Metabolites identified in fish gut microbiome cultures grown with seaweed

Gut microbial communities taken from several fish species were grown in culture with seaweed and sampled at several time points to follow how the microbes break down the algal material. Culture extracts were analysed by liquid chromatography–tandem mass spectrometry, and compounds were named by matching their fragment spectra to reference libraries. Such matching recovers only a small share of the compounds present, so many major metabolites will be missing.

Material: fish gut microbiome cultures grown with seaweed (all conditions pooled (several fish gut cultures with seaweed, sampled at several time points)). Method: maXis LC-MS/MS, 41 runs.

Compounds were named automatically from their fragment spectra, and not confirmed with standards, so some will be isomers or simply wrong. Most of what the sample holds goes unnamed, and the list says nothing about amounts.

Tryptophan: seen in 19 of 41 runs; Phenylalanine: seen in 18 of 41 runs; Tyrosine: seen in 8 of 41 runs; N-Acetyltryptamine: seen in 3 of 41 runs; Riboflavin: seen in 3 of 41 runs.

The aromatic amino acids tryptophan, phenylalanine and tyrosine are the most often identified compounds. N-acetyltryptamine, a tryptophan derivative, also appears. These amino acids and riboflavin could come from the seaweed or the growth medium as well as from microbial metabolism.